**Kryptolebias marmoratus XP_017280635.1 cytochrome b-c1 complex subunit 1, mitochondrial-like**

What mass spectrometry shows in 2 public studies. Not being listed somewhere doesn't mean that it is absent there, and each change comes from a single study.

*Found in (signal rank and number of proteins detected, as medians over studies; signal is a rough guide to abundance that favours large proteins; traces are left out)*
  brain	no. 170 of 810 (1 study)
  liver	no. 200 of 800 (1 study)
  forebrain	no. 760 of 1200 (1 study)